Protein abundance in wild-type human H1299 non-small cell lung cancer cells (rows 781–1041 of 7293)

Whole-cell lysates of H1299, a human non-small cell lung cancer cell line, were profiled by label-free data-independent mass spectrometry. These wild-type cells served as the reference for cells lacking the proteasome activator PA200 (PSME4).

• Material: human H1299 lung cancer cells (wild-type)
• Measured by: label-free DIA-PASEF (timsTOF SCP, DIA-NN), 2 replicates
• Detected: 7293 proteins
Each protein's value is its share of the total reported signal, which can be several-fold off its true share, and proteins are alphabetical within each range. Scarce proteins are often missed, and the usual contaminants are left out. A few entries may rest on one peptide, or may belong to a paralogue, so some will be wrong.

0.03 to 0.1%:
ACAA2; ACOT7; ACTN3; EIF1B; FDPS; FUS; HACD3; LONP1; MRPS22; NAPA; NDUFA8; PGAM5; PGM2; PSMD12; RAP1B; RCN1; RMDN1; RPL18A.
RPL30; SCCPDH; SPTAN1.

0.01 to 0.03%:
ABCE1; ABHD11; ACAD9; ACADM; ACAT2; ACOT9; ACTL6A; ACTN2; ADK; ADSS2; AFG3L2; AGPS; AHCYL2; AIP; AK3; AKR1A1.
AKR1B15; ALDH3A2; ANXA7; AP1M1; AP2B1; APEX1; APOO; ARF4; ARHGEF2; ARMT1; ARPC1B; ARPC4; ATAD3B; ATG3; ATP1B3; ATP5ME.
ATP6V1B2; ATP6V1G1; BLTP3A; BOLA2; C11orf68; CDK5; CDK9; CDV3; CNKSR2; COL26A1; COPA; COPE; COPS3; COPS6; COX5B; CPOX.
CPVL; CRIP1; CROCC2; CSDE1; CSNK2A1; CTSC; CUL4A; DBN1; DDB1; DDX24; DDX6; DEK; DNAJB6; DNM1L; DPP3; DYNC1I2.
DYNC1LI2; EHD1; EIF3CL; EIF3D; EIF3L; EIF4G2; EIF4G3; EME1; ENSA; ERO1A; ESD; EWSR1; FIGNL1; FKBP15; FKBP3; FKBP9.
FOXC2; FSIP2; G6PD; GFM1; GLO1; GNL1; GPS1; GRHPR; GRPEL1; GSR; GSTK1; GSTP1; H2AC21; HADH; HDAC7; HDGF.
HEXA; HEXB; HINT2; HK1; HLA-B; HNRNPC; HNRNPDL; HPRT1; HS6ST2; HSDL1; HSP90B2P; HSPA4L; IARS1; IDH3B; INA; ITGA2.
IVD; JPT1; KIF5A; KNL1; KPNA2; LACTB2; LASP1; LETM1; LNPEP; LRRFIP1; MAGEA8; MAP2K2; MARCKSL1; MCM4; MCM5; ME2.
MGST3; MKI67; MLEC; MOGS; MRPL14; MRPL27; MRPL50; MRPS15; MRPS18A; MRPS27; MRPS28; MRRF; MT-ND4; MTPN; NAA25; NANS.
NASP; NDUFA5; NDUFA7; NDUFAF3; NDUFS3; NDUFS8; NDUFV1; NEDD4; NEFM; NONO; NSUN2; NUP93; OAT; OGDH; PARK7; PDHB.
PEA15; PGLS; PKP4; PLOD3; POLR2M; POR; PPM1G; PPP1R7; PPP1R9A; PRPF38B; PRPF40A; PSMA2; PSMB2; PSMC5; PSMD11; PSMD13.
PSME3; PTBP1; PTGES3; PTPA; PTPN11; RAB21; RAB2A; RAB3B; RANGAP1; RBSN; RCC2; RCN3; RHOA; RLIG1; RPS17; S100A13.
SAMHD1; SARNP; SDHD; SEC22B; SEC61A1; SEC63; SETSIP; SFSWAP; SLAIN1; SLC16A3; SLC1A5; SLC25A24; SNRPD2; SNRPD3; SNX12; SNX3.
SRI; SRPRB; STAU1; STOM; STT3B; SUCLG2; SYNE2; TAGLN; TJP1; TMED10; TMED4; TMED7; TMPO; TOMM22; TPM1; TPP2.
TRAP1; TRIP13; TRPV2; TSFM; TSNAX; TTLL12; TUBA4B; UBAP2L; USO1; USP1; USP40; VAPB; VBP1; VDAC3; VTA1; ZC3HAV1L.